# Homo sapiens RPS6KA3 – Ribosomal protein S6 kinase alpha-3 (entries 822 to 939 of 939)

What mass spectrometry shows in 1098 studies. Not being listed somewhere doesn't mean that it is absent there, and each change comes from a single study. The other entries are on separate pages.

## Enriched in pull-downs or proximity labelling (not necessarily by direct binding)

- XO44 probe vs no-probe vehicle [XO44 probe pull-downs from human MV4-11 cells]: 7.6-fold (n=2)
- XO44 probe vs no probe [XO44 probe pull-downs from human MV4-11 cells]: 16-fold (n=2)
- 1 µM XO44 probe vs no probe (DMSO only) [XO44 probe pull-downs from human MV4-11 cells]: 54-fold (n=2)
- TurboID-TRIM52 pull-down vs TurboID-EGFP pull-down, both untreated [streptavidin pull-downs of biotinylated proteins from human RKO cells expressing TurboID-TRIM52 vs streptavidin pull-downs of biotinylated proteins from human RKO cells expressing TurboID-EGFP]: quantified only in TRIM52 untreated (n=3)
- XO44 probe vs DMSO without probe [streptavidin pull-downs from human RPE1 cells]: 46-fold (n=2)
- APEX2-CCNF biotinylation with biotin-phenol vs without biotin-phenol [streptavidin pull-downs from human SH-SY5Y cells stably expressing myc-APEX2-CCNF]: 2.6-fold (n=3)

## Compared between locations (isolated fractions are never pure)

- primary adipocytes vs stromal vascular fraction [Homo sapiens]: 2.2-fold lower (n=7)
- CAF secretome vs colorectal cancer cell secretome [Homo sapiens culture medium]: 1.8-fold higher (n=9)
- MAIT cells vs non-MAIT CD8+ T cells [FACS-sorted T cell populations from peripheral blood of healthy adult volunteers]: 1.8-fold higher (n=3)
- nucleus vs cytosol, resting cells [Homo sapiens CD4+ T cells]: 4.1-fold lower (n=3)
- membrane/organelle fraction vs cytosol, resting cells [Homo sapiens CD4+ T cells]: 3.6-fold lower (n=3)
- CD8+ T cells vs B cells [Homo sapiens]: 2.4-fold higher (n=4)
- nucleus vs cytoplasm in mock-infected cells [Homo sapiens cultured cells]: 12-fold lower (n=4)
- exomeres vs extracellular vesicle pellet, 2D culture [conditioned medium of human DiFi colorectal cancer cells]: 12-fold lower (n=3)
- supermeres vs extracellular vesicle pellet, 2D culture [conditioned medium of human DiFi colorectal cancer cells]: 15-fold lower (n=3)
- exomeres vs extracellular vesicle pellet, 3D culture [conditioned medium of human DiFi colorectal cancer cells]: 6-fold lower (n=3)
- supermeres vs extracellular vesicle pellet, 3D culture [conditioned medium of human DiFi colorectal cancer cells]: quantified only in EV pellet 3D (n=3)
- fibroblasts vs iPSCs [Homo sapiens]: 2.1-fold higher (n=3)
- foreskin fibroblasts vs H9 embryonic stem cells [Homo sapiens]: 1.7-fold higher (n=3)
- foreskin fibroblasts vs HS980 embryonic stem cells [Homo sapiens]: 1.4-fold higher (n=3)
- nuclear vs cytoplasmic fraction, mock-infected [Homo sapiens foreskin fibroblasts]: 2.8-fold lower (n=3)
- nuclear fraction vs cytoplasmic fraction [Homo sapiens HEK293F cells]: 2.8-fold lower (n=4)
- microsomes vs cell lysate [human HEK293T cells expressing cleavable epitope-tagged SEC61b]: 1.4-fold lower (n=3)
- HepG2 cells vs PH5CH hepatocytes [Homo sapiens]: 6.5-fold higher (n=3)
- HT-29 cells vs iPSCs [Homo sapiens]: 2.4-fold higher (n=3)
- Huh-7 Lunet hepatoma cells vs HEK293 cells [Homo sapiens]: 8.9-fold higher (n=4)
- hiPS cells vs HEK293 cells, both carrying inducible KRAB-dCas9 [Homo sapiens]: 4.8-fold lower (n=3)
- KURAMOCHI vs OVSAHO cells [Homo sapiens]: 1.8-fold lower (n=6)
- liver sinusoidal endothelial cells vs hepatocytes [Homo sapiens]: 2.2-fold higher (n=3)
- low-density vs normal-density neutrophils, both from G-CSF-treated donors [Homo sapiens]: 2.8-fold lower (n=6)
- nucleus vs whole cell input [human neural stem cells]: 2.8-fold lower (n=4)
- nucleus vs cytosol [human neural stem cells]: 3.8-fold lower (n=4)
- islets vs exocrine tissue, non-pregnant [Homo sapiens]: 1.6-fold higher (n=6)
- PC3 vs 22RV1 cells, both vehicle controls in full medium [Homo sapiens]: 3.7-fold higher (n=2)
- RKO cells vs iPSCs [Homo sapiens]: 1.8-fold higher (n=3)
- whole adipose tissue vs stromal vascular fraction [Homo sapiens]: 1.6-fold lower (n=7)

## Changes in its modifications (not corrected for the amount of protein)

- S17 phosphorylation (P51812): USP7 inhibitor (2 h) vs untreated [human retinal pigment epithelial cells]: 1.4-fold higher (n=3)
- S227 phosphorylation (P51812): 2 µM rosiglitazone vs solvent control [differentiated human SGBS adipocytes at day 12]: 1.6-fold higher (n=4)
- S227 phosphorylation (P51812): differentiated adipocytes (solvent) vs preadipocytes [differentiated human SGBS adipocytes at day 12 vs human SGBS preadipocytes]: 2.3-fold lower (n=4)
- S369 phosphorylation (P51812): SARS-CoV-2 infection (24 h) vs mock [human A549-ACE2 cells]: 2.7-fold higher (n=3)
- S369 phosphorylation (P51812): 10% serum (10 min) vs untreated [human cardiac myocytes (HCM) in culture]: 1.6-fold lower (n=4)
- S369 phosphorylation (P51812): MRTX1257 (24 h) vs DMSO [human NCI-H358 lung cancer cells]: 1.5-fold higher (n=4)
- S369 phosphorylation (P51812): 10% serum (10 min) vs untreated [human HaCaT cells]: 5.5-fold higher (n=4)
- S369 phosphorylation (P51812): 10% serum (10 min) vs untreated [human HepG2 cells]: 1.9-fold higher (n=4)
- S369 phosphorylation (P51812): 10% serum (10 min) vs untreated [human ML-1 cells]: 3.1-fold lower (n=4)
- S369 phosphorylation (P51812): DYRK1B-SFB overexpression (doxycycline, 36 h) vs DYRK1B control line [human RPE1 epithelial cells]: 1.5-fold higher (n=2)
- S369 phosphorylation (P51812): trametinib plus gefitinib pretreatment vs no inhibitor, both stimulated with NGF for 45 min [human SH-SY5Y neuroblastoma cells stably expressing TrkA]: 2.9-fold higher (n=3)
- S369 phosphorylation (P51812): trametinib pretreatment vs no inhibitor, both stimulated with BDNF for 45 min [human SH-SY5Y neuroblastoma cells stably expressing TrkB]: 2.8-fold higher (n=3)
- S369 phosphorylation (P51812): trametinib plus gefitinib pretreatment vs no inhibitor, both stimulated with BDNF for 45 min [human SH-SY5Y neuroblastoma cells stably expressing TrkB]: 3-fold higher (n=3)
- S369 phosphorylation (P51812): SCF (8 min) vs untreated [human skin-derived mast cells cultured from foreskin tissue]: 2.3-fold higher (n=3)
- S369 phosphorylation (P51812): 4 days vs 0 min of differentiation [human pluripotent stem cells differentiating into cerebral organoids]: 1.5-fold higher (n=4)
- S369 phosphorylation (P51812): 8 days vs 0 min of differentiation [human pluripotent stem cells differentiating into cerebral organoids]: 1.8-fold higher (n=4)
- S369 phosphorylation (P51812): MRTX1257 (72 h) vs DMSO [human SW837 colorectal cancer cells]: 1.3-fold higher (n=4)
- S375 phosphorylation (P51812): 10% serum (10 min) vs untreated [human BT-474 cells]: 7.7-fold higher (n=4)
- S375 phosphorylation (P51812): bFGF (50 ng/ml, 5 min) vs PBS, both with DMSO pretreatment [human D425 medulloblastoma cells]: 1.7-fold higher (n=3)
- S375 phosphorylation (P51812): bFGF (50 ng/ml, 5 min) vs PBS, both with Prostetin pretreatment [human D425 medulloblastoma cells]: 1.9-fold higher (n=3)
- S375 phosphorylation (P51812): 10% serum (10 min) vs untreated [human DLD-1 cells]: 2.5-fold higher (n=4)
- S375 phosphorylation (P51812): 10% serum (10 min) vs untreated [human HaCaT cells]: 13-fold higher (n=4)
- S375 phosphorylation (P51812): 10% serum (10 min) vs untreated [human HepG2 cells]: 5.1-fold higher (n=4)
- S375 phosphorylation (P51812): monkeypox virus infection (12 h) vs mock [human foreskin fibroblast HFF-1 cells]: 3.9-fold higher (n=5)
- S375 phosphorylation (P51812): cisplatin for 24 h vs untreated, V5 control cells [human OVCAR5 ovarian cancer cells]: 2.1-fold higher (n=4)
- S375 phosphorylation (P51812): IGF-1 (10 nM, 15 min) vs unstimulated [human SH-SY5Y neuroblastoma cells, serum-starved for 4 h]: 7.6-fold higher (n=6)
- S375 phosphorylation (P51812): SCF (8 min) vs untreated [human skin-derived mast cells cultured from skin]: quantified only in SCF 8 min (n=3)
- S375 phosphorylation (P51812): SCF (30 min) vs untreated [human skin-derived mast cells cultured from skin]: quantified only in SCF 30 min (n=3)
- S375 phosphorylation (P51812): SCF (8 min) vs untreated [human skin-derived mast cells cultured from foreskin tissue]: quantified only in SCF 8 min (n=3)
- S375 phosphorylation (P51812): SCF (30 min) vs untreated [human skin-derived mast cells cultured from foreskin tissue]: quantified only in SCF 30 min (n=3)
- S375 phosphorylation (P51812): trametinib (1 µM, 2 h) vs DMSO [human WM239a melanoma cells stably expressing BRAF V600E]: 9.1-fold lower (n=4)
- S375 phosphorylation (P51812): ETC-159 (56 h) vs vehicle [orthotopic xenograft tumours of human HPAF-II pancreatic cancer cells in NSG mice]: 4.4-fold higher (n=5)
- S386 phosphorylation (P51812): 10% serum (10 min) vs untreated [human cardiac myocytes (HCM) in culture]: 1.9-fold higher (n=4)
- S386 phosphorylation (P51812): 10% serum (10 min) vs untreated [human HaCaT cells]: 7.5-fold higher (n=4)
- S386 phosphorylation (P51812): 10% serum (10 min) vs untreated [human HepG2 cells]: 2.4-fold higher (n=4)
- S386 phosphorylation (P51812): EGF 5 nM (10 min) vs unstimulated in LTED cells [human MCF7 breast cancer cells]: 28-fold higher (n=3)
- S386 phosphorylation (P51812): EGF 5 nM (10 min) vs unstimulated in TAMR cells [human MCF7 breast cancer cells]: 57-fold higher (n=3)
- S386 phosphorylation (P51812): 10% serum (10 min) vs untreated [human MIA PaCa-2 cells]: 2.1-fold higher (n=4)
- S386 phosphorylation (P51812): 10% serum (10 min) vs untreated [human ML-1 cells]: 4.2-fold higher (n=4)
- S386 phosphorylation (P51812): trametinib (1 µM, 2 h) vs DMSO [human WM239a melanoma cells stably expressing BRAF V600E]: 11-fold lower (n=4)
- S415 phosphorylation (P51812): 10% serum (10 min) vs untreated [human HaCaT cells]: 2.6-fold higher (n=4)
- S415 phosphorylation (P51812): 10% serum (10 min) vs untreated [human MIA PaCa-2 cells]: 2.9-fold higher (n=4)
- S415 phosphorylation (P51812): cisplatin for 24 h vs untreated, V5-CT45 cells [human OVCAR5 ovarian cancer cells]: 1.9-fold lower (n=4)
- S415 phosphorylation (P51812): USP7 inhibitor (2 h) vs untreated [human retinal pigment epithelial cells]: 2.1-fold higher (n=3)
- S415 phosphorylation (P51812): USP7 inhibitor (4 h) vs untreated [human retinal pigment epithelial cells]: 1.6-fold higher (n=2)
- S415 phosphorylation (P51812): okadaic acid vs untreated [human retinal pigment epithelial cells]: 1.3-fold higher (n=3)
- S415 phosphorylation (P51812): additional 10% serum (10 min) vs untreated [human SU-DHL-4 cells]: 1.6-fold higher (n=4)
- S715 phosphorylation (P51812): 30 min anti-IgM stimulation vs unstimulated, both with DMSO solvent [human BL-2 Burkitt lymphoma cells]: 1.5-fold higher (n=2)
- S715 phosphorylation (P51812): monkeypox virus infection (24 h) vs mock [human foreskin fibroblast HFF-1 cells]: 3.1-fold higher (n=5)
- S715 phosphorylation (P51812): okadaic acid vs untreated [human retinal pigment epithelial cells]: 3.1-fold higher (n=3)
- S715 phosphorylation (P51812): 2 µM rosiglitazone vs solvent control [differentiated human SGBS adipocytes at day 12]: 1.6-fold lower (n=4)
- S715 phosphorylation (P51812): 4 days vs 0 min of differentiation [human pluripotent stem cells differentiating into cerebral organoids]: 2-fold higher (n=4)
- S715 phosphorylation (P51812): 8 days vs 0 min of differentiation [human pluripotent stem cells differentiating into cerebral organoids]: 2.3-fold higher (n=4)
- S715 phosphorylation (P51812): LB-100 (4 µM, 12 h) vs untreated [human SW-480 colorectal adenocarcinoma cells]: 2.8-fold higher (n=4)
- S715 phosphorylation (P51812): hypoxia and glucose deprivation vs normoxia and glucose-replete [human T24 bladder cancer cells]: 1.8-fold lower (n=3)
- T348 phosphorylation (P51812): 10% serum (10 min) vs untreated [human cardiac myocytes (HCM) in culture]: 110-fold higher (n=4)
- T365 phosphorylation (P51812): SARS-CoV-2 infection (24 h) vs mock [human A549-ACE2 cells]: 3.1-fold higher (n=3)
- T365 phosphorylation (P51812): 30 min anti-IgM stimulation vs unstimulated, both with DMSO solvent [human BL-2 Burkitt lymphoma cells]: 1.3-fold higher (n=2)
- T365 phosphorylation (P51812): 10% serum (10 min) vs untreated [human cardiac myocytes (HCM) in culture]: 1.7-fold lower (n=4)
- T365 phosphorylation (P51812): 10% serum (10 min) vs untreated [human HaCaT cells]: 4.2-fold higher (n=4)
- T365 phosphorylation (P51812): 10% serum (10 min) vs untreated [human MIA PaCa-2 cells]: 2.2-fold lower (n=4)
- T365 phosphorylation (P51812): 10% serum (10 min) vs untreated [human ML-1 cells]: 4.9-fold lower (n=4)
- T365 phosphorylation (P51812): cisplatin for 24 h vs untreated, V5 control cells [human OVCAR5 ovarian cancer cells]: 1.8-fold higher (n=4)
- T365 phosphorylation (P51812): SCF (8 min) vs untreated [human skin-derived mast cells cultured from skin]: quantified only in SCF 8 min (n=3)
- T365 phosphorylation (P51812): SCF (30 min) vs untreated [human skin-derived mast cells cultured from skin]: quantified only in SCF 30 min (n=3)
- T365 phosphorylation (P51812): SCF (8 min) vs untreated [human skin-derived mast cells cultured from foreskin tissue]: quantified only in SCF 8 min (n=3)
- T365 phosphorylation (P51812): SCF (30 min) vs untreated [human skin-derived mast cells cultured from foreskin tissue]: quantified only in SCF 30 min (n=3)
- T365 phosphorylation (P51812): ETC-159 (56 h) vs vehicle [orthotopic xenograft tumours of human HPAF-II pancreatic cancer cells in NSG mice]: 1.6-fold higher (n=5)
- T577 phosphorylation (P51812): 30 min anti-IgM stimulation vs unstimulated, both with DMSO solvent [human BL-2 Burkitt lymphoma cells]: 1.4-fold higher (n=2)
- T577 phosphorylation (P51812): 10% serum (10 min) vs untreated [human BT-474 cells]: 54-fold higher (n=4)
- T577 phosphorylation (P51812): 10% serum (10 min) vs untreated [human cardiac myocytes (HCM) in culture]: 1.8-fold higher (n=4)
- T577 phosphorylation (P51812): 10% serum (10 min) vs untreated [human DLD-1 cells]: 130-fold higher (n=4)
- T577 phosphorylation (P51812): 10% serum (10 min) vs untreated [human HaCaT cells]: 47-fold higher (n=4)
- T577 phosphorylation (P51812): 10% serum (10 min) vs untreated [human HepG2 cells]: 5.2-fold higher (n=4)
- T577 phosphorylation (P51812): 10% serum (10 min) vs untreated [human ML-1 cells]: 430-fold higher (n=4)
- T577 phosphorylation (P51812): SCF (8 min) vs untreated [human skin-derived mast cells cultured from skin]: quantified only in SCF 8 min (n=3)
- Y580 phosphorylation (P51812): 10% serum (10 min) vs untreated [human cardiac myocytes (HCM) in culture]: 2.4-fold higher (n=4)
- Y580 phosphorylation (P51812): 10% serum (10 min) vs untreated [human DLD-1 cells]: 11-fold higher (n=4)
- Y580 phosphorylation (P51812): 10% serum (10 min) vs untreated [human HaCaT cells]: 43-fold higher (n=4)
- Y580 phosphorylation (P51812): 10% serum (10 min) vs untreated [human HepG2 cells]: 5.6-fold higher (n=4)
- Y580 phosphorylation (P51812): 10% serum (10 min) vs untreated [human MIA PaCa-2 cells]: 2.7-fold higher (n=4)
- Y580 phosphorylation (P51812): 10% serum (10 min) vs untreated [human ML-1 cells]: 12-fold higher (n=4)